Title: PE O-18:3_22:6

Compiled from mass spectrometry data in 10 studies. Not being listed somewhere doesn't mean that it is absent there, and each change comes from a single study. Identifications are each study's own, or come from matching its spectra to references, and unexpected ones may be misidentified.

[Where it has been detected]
• liver (Mus musculus): 2 studies
• skeletal muscle (Danio rerio): 1 study
• blood (Homo sapiens): 1 study
• adrenal gland (Mus musculus): 1 study
• brain (Mus musculus): 1 study
• brown adipose tissue (Mus musculus): 1 study
• ear skin (Mus musculus): 1 study
• eye (Mus musculus): 1 study
• kidney (Mus musculus): 1 study
• skeletal muscle (Mus musculus): 1 study
• small intestine (Mus musculus): 1 study
• testis (Mus musculus): 1 study
• white adipose tissue (Mus musculus): 1 study
• retina (Mus musculus): 1 study
• lung airways (Mus musculus): 1 study
• inguinal adipose tissue (Mus musculus): 1 study
• perigonadal adipose tissue (Mus musculus): 1 study
• heart (Mus musculus): 1 study
• optic tectum (Xenopus laevis): 1 study

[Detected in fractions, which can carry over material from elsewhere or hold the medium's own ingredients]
• heart, mitochondria (Mus musculus): 1 study
• skeletal muscle, mitochondria (Mus musculus): 1 study

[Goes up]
• brain of 8-10 week old male C57BL/6J mice | Fads2 knockout vs wild type | 1.9× (n=3)
• testis of 8-10 week old male C57BL/6J mice | Fads2 knockout vs wild type | 2.2× (n=3)

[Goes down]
• mitochondria isolated from skeletal muscle of adult male mice | skeletal muscle Nampt knockout vs wild type, both after acute running | 1.6× (n=9)